Cer 18:1;O2/22:5

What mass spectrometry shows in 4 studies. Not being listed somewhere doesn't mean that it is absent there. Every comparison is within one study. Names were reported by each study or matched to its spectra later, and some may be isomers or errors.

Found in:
- esophagus (Homo sapiens)  1 study
- blood serum (Mus musculus)  1 study
- liver (Mus musculus)  1 study
- liver tumor (Mus musculus)  1 study

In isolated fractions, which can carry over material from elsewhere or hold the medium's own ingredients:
- SH-SY5Y cells, endolysosomes (Homo sapiens)  1 study

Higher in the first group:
- high-fat diet vs chow diet, both with plain water [serum of adult male C57BL/6 mice]: 1.7x (n=11)
- esophageal adenocarcinoma vs healthy normal esophagus [esophageal biopsy tissue from patients]: 1.8x (n=10)